# THEM4 (Thioesterase superfamily member 4) in Equus caballus

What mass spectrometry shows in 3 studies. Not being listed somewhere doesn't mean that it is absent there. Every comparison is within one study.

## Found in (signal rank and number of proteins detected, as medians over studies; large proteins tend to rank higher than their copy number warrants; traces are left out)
left atrium — rank 1000 of 3100 (1 study)
left ventricle — rank 2000 of 3600 (2 studies, 1300 to 2700)
right atrium — rank 2200 of 3900 (2 studies, 1500 to 2800)
superficial digital flexor tendon — rank 2900 of 4600 (1 study)